**DNA-binding enhancer protein-like protein (At3g06610) in Arabidopsis thaliana [AT3G06610]**

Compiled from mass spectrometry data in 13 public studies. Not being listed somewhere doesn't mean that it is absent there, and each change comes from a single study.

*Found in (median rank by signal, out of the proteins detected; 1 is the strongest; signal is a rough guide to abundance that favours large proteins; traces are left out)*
• cultured cells  rank 1200 of 4700 (2 studies, 350 to 2100)
• dry seed  rank 1100 of 2800 (1 study)
• whole plant  rank 2400 of 7700 (2 studies, 2000 to 2800)
• seedling  rank 2500 of 6100 (5 studies, 2500 to 4500)
• cell suspension culture  rank 2400 of 4800 (1 study)

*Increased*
• Arabidopsis thaliana suspension cell cultures | phosphate vs phosphate-starved | 1.5x (n=4)
• Arabidopsis thaliana suspension cell cultures | phosphate vs phosphite | 2.1x (n=4)

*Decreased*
• Arabidopsis thaliana Col-0 plants | carbon starvation vs control with carbon | 3x (n=4)
• Arabidopsis thaliana Col-0 plants | nitrogen starvation vs control with nitrogen | 2.5x (n=4)
• Arabidopsis thaliana plants | nitrogen starvation vs control with nitrogen, in atg5 knockout | 2.7x (n=4)
• Arabidopsis thaliana plants | nitrogen starvation vs control with nitrogen, in atg7 knockout | 2.2x (n=4); this study has 2 more such comparisons

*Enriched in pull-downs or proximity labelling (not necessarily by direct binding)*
• shoots of 3-week-old Arabidopsis thaliana seedlings | 5PCP-InsP5 bead pull-down vs control beads | quantified only in InsP7 analog beads (n=2)